# Zea mays ZEAMMB73_Zm00001d013039, Photosystem I subunit d1

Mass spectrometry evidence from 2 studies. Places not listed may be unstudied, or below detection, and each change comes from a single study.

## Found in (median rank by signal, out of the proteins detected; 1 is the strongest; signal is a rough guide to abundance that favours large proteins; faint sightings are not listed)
- leaf: #98 of 1700 (1 study)
- leaf (Zea mays with Bipolaris maydis): #150 of 680 (1 study)

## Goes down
- water stress vs well-watered — leaves of drought-sensitive popcorn inbred line L61 (Zea mays var. everta) — 1.6x (n=3)